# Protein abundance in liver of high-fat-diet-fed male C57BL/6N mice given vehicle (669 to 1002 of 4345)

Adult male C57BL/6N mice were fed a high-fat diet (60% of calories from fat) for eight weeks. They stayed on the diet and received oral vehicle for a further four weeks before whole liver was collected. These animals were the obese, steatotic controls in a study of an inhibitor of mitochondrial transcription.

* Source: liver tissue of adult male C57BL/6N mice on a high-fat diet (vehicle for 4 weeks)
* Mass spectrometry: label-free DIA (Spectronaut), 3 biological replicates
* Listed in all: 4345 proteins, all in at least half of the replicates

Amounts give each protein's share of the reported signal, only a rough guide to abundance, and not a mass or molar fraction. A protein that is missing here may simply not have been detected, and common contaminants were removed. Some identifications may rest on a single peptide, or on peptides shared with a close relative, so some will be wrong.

gene,accession,protein_name,amount (ppm)
Nfu1,Q9QZ23,"NFU1 iron-sulfur cluster scaffold homolog, mitochondrial",250
Gys2,Q8VCB3,"Glycogen [starch] synthase, liver",250
Cct2,P80314,T-complex protein 1 subunit beta,250
Atp5mk,Q78IK2,"ATP synthase F(0) complex subunit k, mitochondrial",250
Gchfr,P99025,GTP cyclohydrolase 1 feedback regulatory protein,240
Ddx5,Q61656,Probable ATP-dependent RNA helicase DDX5,240
Lasp1,Q61792,LIM and SH3 domain protein 1,240
Rbp4,Q00724,Retinol-binding protein 4,240
Mmut,P16332,"Methylmalonyl-CoA mutase, mitochondrial",240
Pmm2,Q9Z2M7,Phosphomannomutase 2,240
Rpl34,Q9D1R9,Large ribosomal subunit protein eL34,240
Cct6a,P80317,T-complex protein 1 subunit zeta,240
Pgd,Q9DCD0,"6-phosphogluconate dehydrogenase, decarboxylating",240
Cyp2j5,O54749,Cytochrome P450 2J5,240
Nit1,Q8VDK1,Deaminated glutathione amidase,240
Fth1,P09528,Ferritin heavy chain,240
Nqo2,Q9JI75,Ribosyldihydronicotinamide dehydrogenase [quinone],240
Psmg2,Q9EST4,Proteasome assembly chaperone 2,240
Aox1,G3X8P9,aldehyde oxidase,240
Aars1,Q8BGQ7,"Alanine--tRNA ligase, cytoplasmic",240
Cpox,P36552,"Oxygen-dependent coproporphyrinogen-III oxidase, mitochondrial",240
Sfxn1,Q99JR1,Sideroflexin-1,240
Rpn2,Q9DBG6,Dolichyl-diphosphooligosaccharide--protein glycosyltransferase subunit 2,240
Myl12b,Q3THE2,Myosin regulatory light chain 12B,240
Ywhab,Q9CQV8,14-3-3 protein beta/alpha,240
Ndufab1,Q9CR21,"Acyl carrier protein, mitochondrial",240
Ndufs5,Q99LY9,NADH dehydrogenase [ubiquinone] iron-sulfur protein 5,240
Ywhae,P62259,14-3-3 protein epsilon,230
Ndufb5,Q9CQH3,"NADH dehydrogenase [ubiquinone] 1 beta subcomplex subunit 5, mitochondrial",230
Dcxr,Q91X52,L-xylulose reductase,230
Glrx,Q9QUH0,Glutaredoxin-1,230
Kyat3,Q71RI9,Kynurenine--oxoglutarate transaminase 3,230
Hnrnpm,Q9D0E1,Heterogeneous nuclear ribonucleoprotein M,230
Psme2,P97372,Proteasome activator complex subunit 2,230
Sec14l4,Q8R0F9,SEC14-like protein 4,230
Echdc3,Q9D7J9,"Enoyl-CoA hydratase domain-containing protein 3, mitochondrial",230
Hmgb1,P63158,High mobility group protein B1,230
Ndufb6,Q3UIU2,NADH dehydrogenase [ubiquinone] 1 beta subcomplex subunit 6,230
Mug1,P28665,Murinoglobulin-1,230
Acot3,Q9QYR7,Acyl-coenzyme A thioesterase 3,230
Plpbp,Q9Z2Y8,Pyridoxal phosphate homeostasis protein,230
Tcp1,P11983,T-complex protein 1 subunit alpha,230
Igkv12-41,P01635,Immunoglobulin kappa chain variable 12-41,230
Copa,Q8CIE6,Coatomer subunit alpha,230
Ndufa13,Q9ERS2,NADH dehydrogenase [ubiquinone] 1 alpha subcomplex subunit 13,230
Ube2l3,P68037,Ubiquitin-conjugating enzyme E2 L3,230
Ppa2,Q91VM9,"Inorganic pyrophosphatase 2, mitochondrial",230
Gpd2,Q64521,"Glycerol-3-phosphate dehydrogenase, mitochondrial",230
Hdgf,P51859,Hepatoma-derived growth factor,230
Ttc39c,Q8VE09,Tetratricopeptide repeat protein 39C,220
Hnrnpc,Q9Z204,Heterogeneous nuclear ribonucleoproteins C1/C2,220
Psmb1,O09061,Proteasome subunit beta type-1,220
Acsm5,Q8BGA8,"Acyl-coenzyme A synthetase ACSM5, mitochondrial",220
Ndufb8,Q9D6J5,"NADH dehydrogenase [ubiquinone] 1 beta subcomplex subunit 8, mitochondrial",220
Ssr4,Q62186,Translocon-associated protein subunit delta,220
Aadat,Q9WVM8,"Kynurenine/alpha-aminoadipate aminotransferase, mitochondrial",220
Gck,P52792,Hexokinase-4,220
H2-K1,P01901,"H-2 class I histocompatibility antigen, K-B alpha chain",220
Sec31a,Q3UPL0,Protein transport protein Sec31A,220
Rps23,P62267,Small ribosomal subunit protein uS12,220
Nedd8,P29595,Ubiquitin-like protein NEDD8,220
Sec23a,Q01405,Protein transport protein Sec23A,220
Tuba8,Q9JJZ2,Tubulin alpha-8 chain,220
Idh3a,Q9D6R2,"Isocitrate dehydrogenase [NAD] subunit alpha, mitochondrial",220
Hnrnpl,Q8R081,Heterogeneous nuclear ribonucleoprotein L,220
Ctsd,P18242,Cathepsin D,220
Myh9,Q8VDD5,Myosin-9,220
Immt,Q8CAQ8,MICOS complex subunit Mic60,220
Acot12,Q9DBK0,Acetyl-coenzyme A thioesterase,220
Plec,Q9QXS1,Plectin,220
Crip2,Q9DCT8,Cysteine-rich protein 2,220
Cyp3a13,Q64464,Cytochrome P450 3A13,220
Ywhag,P61982,14-3-3 protein gamma,220
Pls3,Q99K51,Plastin-3,220
Mup14,B8JI96,Major urinary protein 14,210
Rpl18a,P62717,Large ribosomal subunit protein eL20,210
Mup20,Q5FW60,Major urinary protein 20,210
Apoc1,P34928,Apolipoprotein C-I,210
Hyou1,Q9JKR6,Hypoxia up-regulated protein 1,210
Arpc3,Q9JM76,Actin-related protein 2/3 complex subunit 3,210
Ppp2r1a,Q76MZ3,Serine/threonine-protein phosphatase 2A 65 kDa regulatory subunit A alpha isoform,210
Tmem30a,Q8VEK0,Cell cycle control protein 50A,210
Prodh,Q9WU79,"Proline dehydrogenase 1, mitochondrial",210
Lgsn,Q8CIX8,Lengsin,210
mt-Nd3,P03899,NADH-ubiquinone oxidoreductase chain 3,210
Atp1b1,P14094,Sodium/potassium-transporting ATPase subunit beta-1,210
Mup3,Q3KQQ2,Major urinary protein 25,210
Cct4,P80315,T-complex protein 1 subunit delta,210
Lman2,Q9DBH5,Vesicular integral-membrane protein VIP36,210
Ctsz,Q9WUU7,Cathepsin Z,210
Cisd3,B1AR13,"CDGSH iron-sulfur domain-containing protein 3, mitochondrial",210
Rab7a,P51150,Ras-related protein Rab-7a,210
Mrpl12,Q9DB15,Large ribosomal subunit protein bL12m,210
Rac1,P63001,Ras-related C3 botulinum toxin substrate 1,210
Lypla1,P97823,Acyl-protein thioesterase 1,210
Fgb,Q8K0E8,Fibrinogen beta chain,210
Pdzk1,Q9JIL4,Na(+)/H(+) exchange regulatory cofactor NHE-RF3,210
Atp5f1e,P56382,"ATP synthase F(1) complex subunit epsilon, mitochondrial",210
Eif2s1,Q6ZWX6,Eukaryotic translation initiation factor 2 subunit 1,210
Mocos,Q14CH1,Molybdenum cofactor sulfurase,210
Sult1b1,Q9QWG7,Sulfotransferase 1B1,210
Clpx,Q9JHS4,"ATP-dependent clpX-like chaperone, mitochondrial",210
Itpr2,Q9Z329,"Inositol 1,4,5-trisphosphate-gated calcium channel ITPR2",200
Pcbd2,A0A0R4J1R7,4a-hydroxytetrahydrobiopterin dehydratase,200
Psmc5,P62196,26S proteasome regulatory subunit 8,200
Gsta4,P24472,Glutathione S-transferase A4,200
Rad23b,P54728,UV excision repair protein RAD23 homolog B,200
Lonp1,Q8CGK3,"Lon protease homolog, mitochondrial",200
Bcap31,Q61335,B-cell receptor-associated protein 31,200
Eif4h,Q9WUK2,Eukaryotic translation initiation factor 4H,200
Vcl,Q64727,Vinculin,200
Hsd17b12,O70503,Very-long-chain 3-oxoacyl-CoA reductase,200
Nsfl1c,Q9CZ44,NSFL1 cofactor p47,200
Psmb2,Q9R1P3,Proteasome subunit beta type-2,200
Arpc4,P59999,Actin-related protein 2/3 complex subunit 4,200
Bsg,P18572,Basigin,200
Ethe1,Q9DCM0,"Persulfide dioxygenase ETHE1, mitochondrial",200
Copg1,Q9QZE5,Coatomer subunit gamma-1,200
Coq9,Q8K1Z0,"Ubiquinone biosynthesis protein COQ9, mitochondrial",200
Cyp4v2,Q9DBW0,Cytochrome P450 4V2,200
Ndufa8,Q9DCJ5,NADH dehydrogenase [ubiquinone] 1 alpha subcomplex subunit 8,200
Iqgap2,Q3UQ44,Ras GTPase-activating-like protein IQGAP2,200
H1-5,P43276,Histone H1.5,200
Ndufs8,Q8K3J1,"NADH dehydrogenase [ubiquinone] iron-sulfur protein 8, mitochondrial",200
Psmc4,P54775,26S proteasome regulatory subunit 6B,190
Mccc2,Q3ULD5,"Methylcrotonoyl-CoA carboxylase beta chain, mitochondrial",190
Tubb5,P99024,Tubulin beta-5 chain,190
Psmc2,P46471,26S proteasome regulatory subunit 7,190
Mup7,L7MUC7,Major urinary protein 7,190
Tpt1,P63028,Translationally-controlled tumor protein,190
Slc34a1/Slc34a2,Q60825,Sodium-dependent phosphate transport protein 2A,190
Eprs1,Q8CGC7,Bifunctional glutamate/proline--tRNA ligase,190
Pter,Q60866,N-acetyltaurine hydrolase,190
Acaca,Q5SWU9,Acetyl-CoA carboxylase 1,190
Psmd7,P26516,26S proteasome non-ATPase regulatory subunit 7,190
Cyp4a12a,Q91WL5,Cytochrome P450 4A12A,190
Atp11c,Q9QZW0,Phospholipid-transporting ATPase 11C,190
Letm1,Q9Z2I0,Mitochondrial proton/calcium exchanger protein,190
Mccc1,Q99MR8,"Methylcrotonoyl-CoA carboxylase subunit alpha, mitochondrial",190
Ptma,P26350,Prothymosin alpha,190
Psmb4,P99026,Proteasome subunit beta type-4,190
Lgals1,P16045,Galectin-1,190
Gldc,Q91W43,"Glycine dehydrogenase (decarboxylating), mitochondrial",190
Atp2a2,O55143,Sarcoplasmic/endoplasmic reticulum calcium ATPase 2,190
Bckdha,Q3U3J1,2-oxoisovalerate dehydrogenase subunit alpha,190
Serpina1b,P22599,Alpha-1-antitrypsin 1-2,190
Hnrnpf,Q9Z2X1,Heterogeneous nuclear ribonucleoprotein F,190
Hspa4,Q3U2G2,Heat shock 70 kDa protein 4,180
Psmd2,Q8VDM4,26S proteasome non-ATPase regulatory subunit 2,180
Naca,P70670,"Nascent polypeptide-associated complex subunit alpha, muscle-specific form",180
Man2a1,P27046,Alpha-mannosidase 2,180
Ndufs7,Q9DC70,"NADH dehydrogenase [ubiquinone] iron-sulfur protein 7, mitochondrial",180
Apoa4,P06728,Apolipoprotein A-IV,180
Isoc1,Q91V64,Isochorismatase domain-containing protein 1,180
Dstn,Q9R0P5,Destrin,180
Ndufa9,Q9DC69,"NADH dehydrogenase [ubiquinone] 1 alpha subcomplex subunit 9, mitochondrial",180
Rap1b,Q99JI6,Ras-related protein Rap-1b,180
Dhfr,P00375,Dihydrofolate reductase,180
Srsf2,Q62093,Serine/arginine-rich splicing factor 2,180
Tars1,Q9D0R2,"Threonine--tRNA ligase 1, cytoplasmic",180
Wdr1,O88342,WD repeat-containing protein 1,180
Psmb6,Q60692,Proteasome subunit beta type-6,180
Txnrd1,Q9JMH6,"Thioredoxin reductase 1, cytoplasmic",180
Ugt1a6b,K9J7B2,UDP-glucuronosyltransferase,180
Npm1,Q61937,Nucleophosmin,180
Dpp4,P28843,Dipeptidyl peptidase 4,180
Gstm6,O35660,Glutathione S-transferase Mu 6,180
Psmd13,Q9WVJ2,26S proteasome non-ATPase regulatory subunit 13,170
Ssr3,Q9DCF9,Translocon-associated protein subunit gamma,170
Ddi2,A2ADY9,Protein DDI1 homolog 2,170
Tdo2,P48776,"Tryptophan 2,3-dioxygenase",170
Crot,Q9DC50,Peroxisomal carnitine O-octanoyltransferase,170
Eif4b,Q8BGD9,Eukaryotic translation initiation factor 4B,170
Adi1,Q99JT9,Acireductone dioxygenase,170
Srsf3,P84104,Serine/arginine-rich splicing factor 3,170
Pdia5,Q921X9,Protein disulfide-isomerase A5,170
Clta,B1AWE0,Clathrin light chain,170
Cbr4,Q91VT4,3-oxoacyl-[acyl-carrier-protein] reductase,170
Cnpy2,Q9QXT0,Protein canopy homolog 2,170
Arhgdia,Q99PT1,Rho GDP-dissociation inhibitor 1,170
Cct3,P80318,T-complex protein 1 subunit gamma,170
Skp1,Q9WTX5,S-phase kinase-associated protein 1,170
Ndufa12,Q7TMF3,NADH dehydrogenase [ubiquinone] 1 alpha subcomplex subunit 12,170
Slc2a2,P14246,"Solute carrier family 2, facilitated glucose transporter member 2",170
Gfus,P23591,GDP-L-fucose synthase,170
Urod,P70697,Uroporphyrinogen decarboxylase,170
Pgghg,Q8BP56,Protein-glucosylgalactosylhydroxylysine glucosidase,170
Slco1a1,Q9QXZ6,Solute carrier organic anion transporter family member 1A1,170
Mvp,E9Q3X0,Major vault protein,170
Arf4,P61750,ADP-ribosylation factor 4,160
Stip1,Q60864,Stress-induced-phosphoprotein 1,160
Fahd1,Q8R0F8,"Oxaloacetate tautomerase FAHD1, mitochondrial",160
Tpmt,O55060,Thiopurine S-methyltransferase,160
Hnrnph2,P70333,Heterogeneous nuclear ribonucleoprotein H2,160
Ak4,Q9WUR9,"Adenylate kinase 4, mitochondrial",160
Sec24d,Q6NXL1,"SEC24 homolog D, COPII coat complex component",160
Ugt3a1,Q3UP75,UDP-glucuronosyltransferase 3A1,160
Rmdn3,Q3UJU9,Regulator of microtubule dynamics protein 3,160
Cox6a1,P43024,"Cytochrome c oxidase subunit 6A1, mitochondrial",160
Cyp3a11,Q64459,Cytochrome P450 3A11,160
Fn1,A0A087WSN6,Fibronectin,160
Gfm1,Q8K0D5,"Elongation factor G, mitochondrial",160
Ap2a1,P17426,AP-2 complex subunit alpha-1,160
Echdc1,Q9D9V3,Ethylmalonyl-CoA decarboxylase,160
Hprt1,P00493,Hypoxanthine-guanine phosphoribosyltransferase,160
Iqgap1,Q9JKF1,Ras GTPase-activating-like protein IQGAP1,160
Timm8a1,Q9WVA2,Mitochondrial import inner membrane translocase subunit Tim8 A,160
Txndc5,Q91W90,Thioredoxin domain-containing protein 5,160
Nono,Q99K48,Non-POU domain-containing octamer-binding protein,160
Cct7,P80313,T-complex protein 1 subunit eta,160
H2az1/H2az2,P0C0S6,Histone H2A.Z,160
Dnpep,Q9Z2W0,Aspartyl aminopeptidase,160
Gpt2,Q8BGT5,Alanine aminotransferase 2,160
Cyp2c37,P56654,Cytochrome P450 2C37,160
Rpl36a,P83882,Large ribosomal subunit protein eL42,160
Tmem14c,Q9CQN6,Transmembrane protein 14C,160
Copb2,O55029,Coatomer subunit beta',160
Ptgr3,Q8BGC4,Prostaglandin reductase-3,160
Nadk2,Q8C5H8,"NAD kinase 2, mitochondrial",160
Psmd6,Q99JI4,26S proteasome non-ATPase regulatory subunit 6,160
Lactb,Q9EP89,"Serine beta-lactamase-like protein LACTB, mitochondrial",160
Eif2s2,Q99L45,Eukaryotic translation initiation factor 2 subunit 2,160
Vdac3,Q60931,Non-selective voltage-gated ion channel VDAC3,160
Rab1b,Q9D1G1,Ras-related protein Rab-1B,160
Psmc3,O88685,26S proteasome regulatory subunit 6A,160
Mtpn,P62774,Myotrophin,160
Cd99,Q8VCN6,CD99 antigen,150
Hsd3b5,Q61694,NADPH-dependent 3-keto-steroid reductase Hsd3b5,150
Cyp2c40,P56657,Cytochrome P450 2C40,150
Vapb,Q9QY76,Vesicle-associated membrane protein-associated protein B,150
Rps27,Q6ZWU9,Small ribosomal subunit protein eS27,150
Ptbp1,P17225,Polypyrimidine tract-binding protein 1,150
Hsdl2,Q2TPA8,Hydroxysteroid dehydrogenase-like protein 2,150
Coq8a,Q60936,"Atypical kinase COQ8A, mitochondrial",150
Hibch,Q8QZS1,"3-hydroxyisobutyryl-CoA hydrolase, mitochondrial",150
Ptgr2,Q8VDQ1,Prostaglandin reductase 2,150
Dglucy,Q8BH86,"D-glutamate cyclase, mitochondrial",150
Dnaja1,P63037,DnaJ homolog subfamily A member 1,150
Acad12,D3Z7X0,"Acyl-Coenzyme A dehydrogenase family, member 12",150
Tmed10,Q9D1D4,Transmembrane emp24 domain-containing protein 10,150
Pm20d1,Q8C165,N-fatty-acyl-amino acid synthase/hydrolase PM20D1,150
Dera,Q91YP3,Deoxyribose-phosphate aldolase,150
Acadsb,Q9DBL1,"Short/branched chain specific acyl-CoA dehydrogenase, mitochondrial",150
Mogs,Q80UM7,Mannosyl-oligosaccharide glucosidase,150
Gcn1,E9PVA8,Stalled ribosome sensor GCN1,150
Mia3,Q8BI84,Transport and Golgi organization protein 1 homolog,150
Ndufv3,Q8BK30,"NADH dehydrogenase [ubiquinone] flavoprotein 3, mitochondrial",150
Nampt,Q99KQ4,Nicotinamide phosphoribosyltransferase,150
Ndufb7,Q9CR61,NADH dehydrogenase [ubiquinone] 1 beta subcomplex subunit 7,150
Rab11b,P46638,Ras-related protein Rab-11B,150
Aqp9,Q9JJJ3,Aquaporin-9,150
Ywhah,P68510,14-3-3 protein eta,150
Lrpprc,Q6PB66,"Leucine-rich PPR motif-containing protein, mitochondrial",150
Grpel1,Q99LP6,"GrpE protein homolog 1, mitochondrial",150
Cyp2c23,E9Q5K4,Cytochrome P450 2C44,150
Serbp1,Q9CY58,SERPINE1 mRNA-binding protein 1,150
Prdx4,O08807,Peroxiredoxin-4,150
Rab14,Q91V41,Ras-related protein Rab-14,150
Rab5c,P35278,Ras-related protein Rab-5C,150
Arcn1,Q5XJY5,Coatomer subunit delta,150
Ap2m1,P84091,AP-2 complex subunit mu,140
Ociad1,Q9CRD0,OCIA domain-containing protein 1,140
Amt,Q8CFA2,"Aminomethyltransferase, mitochondrial",140
Cyp8b1,O88962,7-alpha-hydroxycholest-4-en-3-one 12-alpha-hydroxylase,140
Slc35a3,E9Q3V2,"Solute carrier family 35 (UDP-N-acetylglucosamine (UDP-GlcNAc) transporter), member 3",140
Adh4,Q9QYY9,All-trans-retinol dehydrogenase [NAD(+)] ADH4,140
Btf3l4,Q9CQH7,Transcription factor BTF3 homolog 4,140
Glod4,Q9CPV4,Glyoxalase domain-containing protein 4,140
Fkbp1a,P26883,Peptidyl-prolyl cis-trans isomerase FKBP1A,140
Ubxn1,Q922Y1,UBX domain-containing protein 1,140
Tomm70,Q9CZW5,Mitochondrial import receptor subunit TOM70,140
C8g,Q8VCG4,Complement component C8 gamma chain,140
Mavs,Q8VCF0,Mitochondrial antiviral-signaling protein,140
Dad1,P61804,Dolichyl-diphosphooligosaccharide--protein glycosyltransferase subunit DAD1,140
Syncrip,Q7TMK9,Heterogeneous nuclear ribonucleoprotein Q,140
Vars1,Q9Z1Q9,Valine--tRNA ligase,140
Sptbn1,Q62261,"Spectrin beta chain, non-erythrocytic 1",140
Tln1,P26039,Talin-1,140
Erh,P84089,Enhancer of rudimentary homolog,140
Eif3g,Q9Z1D1,Eukaryotic translation initiation factor 3 subunit G,140
Sh3bgrl,Q9JJU8,Adapter Sh3bgrl,140
Tbca,P48428,Tubulin-specific chaperone A,140
Scrn2,Q8VCA8,Secernin-2,140
Endog,O08600,"Endonuclease G, mitochondrial",140
Psma6,Q9QUM9,Proteasome subunit alpha type-6,140
Ndufa5,Q9CPP6,NADH dehydrogenase [ubiquinone] 1 alpha subcomplex subunit 5,140
Fam162a,Q9D6U8,Protein FAM162A,140
H6pd,Q8CFX1,GDH/6PGL endoplasmic bifunctional protein,140
Fam136a,Q9CR98,Protein FAM136A,140
Ndufb1,P0DN34,NADH dehydrogenase [ubiquinone] 1 beta subcomplex subunit 1,140
Acsm3,Q3UNX5,"Acyl-coenzyme A synthetase ACSM3, mitochondrial",140
Echdc2,Q3TLP5,"Enoyl-CoA hydratase domain-containing protein 2, mitochondrial",140
Phyhd1,Q9DB26,Phytanoyl-CoA dioxygenase domain-containing protein 1,140
Tmsb10,Q6ZWY8,Thymosin beta-10,140
Ido2,Q8R0V5,"Indoleamine 2,3-dioxygenase 2",140
Iigp1,Q9QZ85,Interferon-inducible GTPase 1,140
Ccz1,Q8C1Y8,Vacuolar fusion protein CCZ1 homolog,140
Manf,Q9CXI5,Mesencephalic astrocyte-derived neurotrophic factor,140
Anp32b,Q9EST5,Acidic leucine-rich nuclear phosphoprotein 32 family member B,140
Eml2,Q7TNG5,Echinoderm microtubule-associated protein-like 2,140
Entpd5,Q9WUZ9,Ectonucleoside triphosphate diphosphohydrolase 5,140
Hm13,Q9D8V0,Signal peptide peptidase,140
Erp44,Q9D1Q6,Endoplasmic reticulum resident protein 44,140
Surf4,Q64310,Surfeit locus protein 4,140
Anxa7,Q07076,Annexin A7,140
Ube2d3/Ube2d2,P61079,Ubiquitin-conjugating enzyme E2 D3,140
Rdh9,Q8K5C8,Cis-retinol/androgen dehydrogenase type 3,140
Nucb1,Q02819,Nucleobindin-1,140
Rps24,P62849,Small ribosomal subunit protein eS24,140
Rhoa,Q9QUI0,Transforming protein RhoA,140
Macrod1,Q922B1,ADP-ribose glycohydrolase MACROD1,140
Psmd1,Q3TXS7,26S proteasome non-ATPase regulatory subunit 1,140
Caprin1,Q60865,Caprin-1,130
Faah,O08914,Fatty-acid amide hydrolase 1,130
Stbd1,Q8C7E7,Starch-binding domain-containing protein 1,130
Ppif,Q99KR7,"Peptidyl-prolyl cis-trans isomerase F, mitochondrial",130
Gls2,Q571F8,"Glutaminase liver isoform, mitochondrial",130
Psma2,P49722,Proteasome subunit alpha type-2,130
Ppp2ca,P63330,Serine/threonine-protein phosphatase 2A catalytic subunit alpha isoform,130
Psmb7,P70195,Proteasome subunit beta type-7,130
Cept1,Q8BGS7,Choline/ethanolaminephosphotransferase 1,130
Cand1,Q6ZQ38,Cullin-associated NEDD8-dissociated protein 1,130
Cfl2,P45591,Cofilin-2,130
Srsf6,Q3TWW8,Serine/arginine-rich splicing factor 6,130
Iars2,Q8BIJ6,"Isoleucine--tRNA ligase, mitochondrial",130
Abcb11,Q9QY30,Bile salt export pump,130
Ola1,Q9CZ30,Obg-like ATPase 1,130
Pxmp2,Q5D073,Peroxisomal membrane protein 2,130
Glrx3,Q9CQM9,Glutaredoxin-3,130
Pdxk,Q8K183,Pyridoxal kinase,130
Hp1bp3,Q3TEA8,Heterochromatin protein 1-binding protein 3,130
Arfgap2,Q99K28,ADP-ribosylation factor GTPase-activating protein 2,130
Ddx39a,Q8VDW0,ATP-dependent RNA helicase DDX39A,130
Ccs,Q9WU84,Copper chaperone for superoxide dismutase,130